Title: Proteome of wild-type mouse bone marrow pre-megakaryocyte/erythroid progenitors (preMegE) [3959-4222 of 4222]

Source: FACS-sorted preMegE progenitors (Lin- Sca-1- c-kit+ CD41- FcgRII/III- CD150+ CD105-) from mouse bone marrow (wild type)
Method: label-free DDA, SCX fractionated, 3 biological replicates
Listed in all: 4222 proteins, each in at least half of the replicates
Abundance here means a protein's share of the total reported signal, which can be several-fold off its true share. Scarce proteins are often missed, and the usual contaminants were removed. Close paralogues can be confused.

Cdkal1: 5.8 ppm; Pip5k1a: 5.8 ppm; Srfbp1: 5.8 ppm; Usp38: 5.8 ppm; Lias: 5.8 ppm; N4bp2: 5.8 ppm; Wdr44: 5.8 ppm; Znf771: 5.8 ppm; Abhd16a: 5.8 ppm; Atr: 5.8 ppm; Myo5a: 5.8 ppm; Pex39: 5.7 ppm; Usp3: 5.7 ppm; Wrn: 5.7 ppm; Irgq: 5.7 ppm; Abt1: 5.7 ppm; Coro2a: 5.6 ppm.
Txnl4a: 5.6 ppm; Tarbp1: 5.6 ppm; Bsdc1: 5.6 ppm; Gosr2: 5.5 ppm; Glmn: 5.5 ppm; Ifngr1: 5.5 ppm; Tbcel: 5.5 ppm; Rnf14: 5.5 ppm; Rnf181: 5.5 ppm; Hltf: 5.5 ppm; Jmjd6: 5.5 ppm; Triap1: 5.5 ppm; Arl6ip4: 5.4 ppm; Smyd2: 5.4 ppm; Dph7: 5.4 ppm; Mlf2: 5.4 ppm; Kat6a: 5.4 ppm.
Tango2: 5.4 ppm; Shoc2: 5.4 ppm; Syne1: 5.4 ppm; Rab9a: 5.4 ppm; Sap30l: 5.3 ppm; Ppp3ca: 5.3 ppm; Mrpl32: 5.3 ppm; Slc12a6: 5.3 ppm; Abcc1: 5.3 ppm; Zhx1: 5.3 ppm; Cdyl: 5.2 ppm; Cmip: 5.2 ppm; Cdan1: 5.2 ppm; Aurkb: 5.2 ppm; 5730455P16Rik: 5.2 ppm; Dnajb12: 5.2 ppm; Zeb1: 5.2 ppm.
Taf1: 5.2 ppm; Cic: 5.2 ppm; Pask: 5.2 ppm; Fut11: 5.2 ppm; Supt3: 5.2 ppm; Nsd2: 5.1 ppm; Ppcs: 5.1 ppm; Plekha2: 5.1 ppm; Hdac10: 5.1 ppm; Rabgap1: 5.1 ppm; Msl2: 5.1 ppm; Tnfaip2: 5 ppm; Dhrs7b: 5 ppm; Rnf31: 5 ppm; Galt: 5 ppm; Rad54l2: 5 ppm; Gabpb2: 5 ppm.
Suds3: 5 ppm; Tada1: 5 ppm; Kdm6a: 5 ppm; Dhx33: 5 ppm; Pcid2: 5 ppm; Dnajc17: 4.9 ppm; Sh2b1: 4.9 ppm; Fam76a: 4.9 ppm; Nsmce3: 4.9 ppm; Mmtag2: 4.9 ppm; Myl12b: 4.8 ppm; Jade3: 4.8 ppm; Ing4: 4.8 ppm; Xpo4: 4.8 ppm; Gpn1: 4.7 ppm; Trim14: 4.7 ppm; Fbxo3: 4.7 ppm.
Wdr74: 4.7 ppm; Cradd: 4.7 ppm; Stard10: 4.7 ppm; Rab44: 4.7 ppm; Tfb1m: 4.7 ppm; Chchd1: 4.6 ppm; Eif4e3: 4.6 ppm; Ciao3: 4.6 ppm; Otud7b: 4.6 ppm; Dnttip1: 4.6 ppm; Rraga/Rragb: 4.6 ppm; Lonp2: 4.6 ppm; Wwp2: 4.6 ppm; Agl: 4.5 ppm; Zfp869: 4.5 ppm; Ascc1: 4.5 ppm; Ndufaf7: 4.5 ppm.
Ube2c: 4.5 ppm; Triobp: 4.5 ppm; Wbp4: 4.5 ppm; Nepro: 4.5 ppm; Letmd1: 4.5 ppm; Tsr2: 4.5 ppm; Kdm5a: 4.5 ppm; Tprg1l: 4.4 ppm; Nsun6: 4.4 ppm; Xaf1: 4.4 ppm; N4bp1: 4.4 ppm; Szrd1: 4.4 ppm; Coa5: 4.4 ppm; Pank4: 4.3 ppm; Iigp1: 4.3 ppm; Rsl24d1: 4.3 ppm; Tfcp2: 4.2 ppm.
Ncoa3: 4.2 ppm; Arfrp1: 4.2 ppm; Cyria: 4.2 ppm; Mphosph8: 4.2 ppm; Ssbp3: 4.2 ppm; Polb: 4.2 ppm; Aup1: 4.2 ppm; Golga4: 4.2 ppm; Zfp748: 4.2 ppm; Rabl6: 4.1 ppm; Nfatc1: 4.1 ppm; Mrpl17: 4.1 ppm; Erlec1: 4.1 ppm; Pdlim7: 4.1 ppm; Becn1: 4.1 ppm; Tmem115: 4.1 ppm; Coq3: 4.1 ppm.
Ctu1: 4.1 ppm; Rasa1: 4.1 ppm; Phf8: 4 ppm; Haus7: 4 ppm; Helz: 4 ppm; Rab43: 4 ppm; Ube2g2: 3.9 ppm; Nt5dc2: 3.9 ppm; Camkk2: 3.9 ppm; Hmgcs1: 3.9 ppm; Pus3: 3.9 ppm; Gys1: 3.9 ppm; Aebp2: 3.9 ppm; Dsn1: 3.9 ppm; Vipas39: 3.9 ppm; Flad1: 3.9 ppm; Mcat: 3.9 ppm.
Timm29: 3.8 ppm; Tnnt3: 3.8 ppm; Mideas: 3.8 ppm; Rint1: 3.8 ppm; Snx17: 3.8 ppm; Gga3: 3.8 ppm; Trip11: 3.8 ppm; Trappc11: 3.7 ppm; Adat2: 3.7 ppm; Washc5: 3.7 ppm; Ing1: 3.7 ppm; Mipep: 3.7 ppm; Clpb: 3.7 ppm; Cep135: 3.7 ppm; Nopchap1: 3.7 ppm; Rab4a: 3.7 ppm; Scaf1: 3.7 ppm.
Samd1: 3.6 ppm; Clasrp: 3.6 ppm; Cep41: 3.6 ppm; Lpin2: 3.6 ppm; Renbp: 3.6 ppm; Trub1: 3.5 ppm; Ess2: 3.5 ppm; Pinx1: 3.5 ppm; Mzt2: 3.5 ppm; Smg1: 3.5 ppm; Irak3: 3.5 ppm; Trappc6b: 3.5 ppm; Ttf1: 3.5 ppm; Abl1: 3.5 ppm; Acad11: 3.5 ppm; Vti1a: 3.5 ppm; Sar1b: 3.4 ppm.
Mrpl48: 3.4 ppm; Map3k4: 3.4 ppm; Supt7l: 3.4 ppm; Rcor3: 3.4 ppm; Spg7: 3.4 ppm; Kntc1: 3.4 ppm; Rbm4b: 3.4 ppm; Acot11: 3.3 ppm; Pdxdc1: 3.3 ppm; Trip6: 3.3 ppm; Cenpt: 3.2 ppm; Mon2: 3.2 ppm; Aasdhppt: 3.1 ppm; Shq1: 3.1 ppm; Ehhadh: 3.1 ppm; Tor1a: 3.1 ppm; Csad: 3.1 ppm.
Mapk8: 3.1 ppm; Stx6: 3.1 ppm; Rab27b: 3.1 ppm; Trip4: 3.1 ppm; Baz2a: 3.1 ppm; Tnnc2: 3.1 ppm; Snx15: 3 ppm; Med20: 3 ppm; Pi4kb: 3 ppm; Rbm45: 3 ppm; Vps53: 3 ppm; Stk11: 3 ppm; Sharpin: 3 ppm; Chmp7: 3 ppm; Ralgapb: 2.9 ppm; Wdr13: 2.9 ppm; Heatr5a: 2.9 ppm.
Dpcd: 2.9 ppm; Cenpn: 2.9 ppm; Ubn2: 2.9 ppm; Bub1b: 2.8 ppm; Atp11b: 2.8 ppm; Jarid2: 2.8 ppm; Rnf216: 2.7 ppm; Btd: 2.7 ppm; Bach1: 2.7 ppm; Zfp644: 2.7 ppm; Vamp7: 2.7 ppm; Vps52: 2.6 ppm; Rb1: 2.6 ppm; Cenpx: 2.5 ppm; Med6: 2.5 ppm; Ntan1: 2.5 ppm; Taf7: 2.5 ppm.
Ubr1: 2.5 ppm; Heatr6: 2.5 ppm; Smad1: 2.5 ppm; Itgb3: 2.4 ppm; Shprh: 2.4 ppm; Reps2: 2.4 ppm; Acd: 2.3 ppm; Lrch1: 2.3 ppm; Sgpl1: 2.3 ppm; Tgfbr3: 2.2 ppm; Timm22: 2.2 ppm; Sparc: 2.1 ppm; Tyk2: 2.1 ppm; Sil1: 2.1 ppm; Crcp: 2.1 ppm; Gcat: 2.1 ppm; Ccdc86: 2 ppm.
Pclaf: 2 ppm; Rgn: 1.9 ppm; Spc25: 1.6 ppm; Trim30a: 1.5 ppm; Ncdn: 1.5 ppm; Zcchc9: 1.5 ppm; Cep152: 1.5 ppm; Ndufaf4: 1.5 ppm; Ak1: 0.99 ppm.